BOU (Mitochondrial carnitine/acylcarnitine carrier-like protein), Arabidopsis thaliana

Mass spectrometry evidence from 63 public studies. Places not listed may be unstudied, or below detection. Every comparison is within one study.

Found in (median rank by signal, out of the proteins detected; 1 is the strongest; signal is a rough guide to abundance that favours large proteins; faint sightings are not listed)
* rosette: rank 560 of 3800 (3 studies, 540 to 600)
* shoot: rank 640 of 4100 (6 studies, 230 to 1100)
* leaf: rank 520 of 2600 (14 studies, middle half 440 to 670)
* leaf epidermis: rank 840 of 3700 (1 study)
* whole plant: rank 1000 of 4600 (5 studies, 440 to 1900)
* leaf epidermis (Arabidopsis thaliana with Fusarium graminearum): rank 890 of 3600 (1 study)
* seedling (Arabidopsis thaliana with Actinacidiphila cocklensis): rank 720 of 2400 (1 study)
* seedling (Arabidopsis thaliana with Actinacidiphila bryophytorum): rank 750 of 2400 (1 study)
* seedling: rank 1000 of 3800 (19 studies, middle half 730 to 1300)
* root: rank 1500 of 5700 (6 studies, 730 to 1900)
* seed: rank 2700 of 7800 (1 study)
* cultured cells: rank 2000 of 3500 (3 studies, 1800 to 2700)
* cell suspension culture: rank 2700 of 4800 (1 study)

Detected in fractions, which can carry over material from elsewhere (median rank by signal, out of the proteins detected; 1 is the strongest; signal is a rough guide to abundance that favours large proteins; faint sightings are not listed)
* chloroplasts: rank 140 of 3700 (1 study)
* root, plasma membrane: rank 320 of 4800 (1 study)
* leaf, thylakoid membranes: rank 230 of 1500 (2 studies, 200 to 260)
* leaf, membranes: rank 310 of 2000 (2 studies, 300 to 330)
* leaf nuclei, nuclear extract: rank 320 of 1600 (1 study)
* shoot, thylakoids: rank 530 of 2600 (1 study)
* leaf, cell wall: rank 580 of 2300 (1 study)
* inflorescence, nuclei-enriched extract: rank 950 of 3200 (1 study)

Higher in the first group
* 72 h white light vs 0 h (etiolated) [whole seedlings of Arabidopsis thaliana Col-0 grown 3 days in the dark]: 1.6× (n=3)
* 96 h white light vs 0 h (etiolated) [whole seedlings of Arabidopsis thaliana Col-0 grown 3 days in the dark]: 1.7× (n=3)
* heterozygous uS10c deletion vs wild type [3-day-old Arabidopsis thaliana seedlings]: 2.5× (n=3)

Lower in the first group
* phosphate vs phosphate-starved [Arabidopsis thaliana suspension cell cultures]: 1.5× (n=4)
* bpg2 mutant with heterozygous uS10c deletion vs wild type [3-day-old Arabidopsis thaliana seedlings]: 2.1× (n=3)
* lincomycin vs untreated, in Col-0 [6-day-old Arabidopsis thaliana Col-0 seedlings]: 2× (n=3)
* lincomycin vs untreated, in gun1-102 mutant [6-day-old Arabidopsis thaliana gun1-102 mutant seedlings]: 2.3× (n=3)
* var1-1 mutant vs wild type, under cold stress at 12 °C [whole Arabidopsis thaliana plants]: 2.2× (n=3)
* carbon starvation vs control with carbon [Arabidopsis thaliana Col-0 plants]: 1.6× (n=4)

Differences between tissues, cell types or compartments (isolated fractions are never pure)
* purified trichomes vs trichome-depleted leaf [Arabidopsis thaliana]: 4.2× lower (n=4)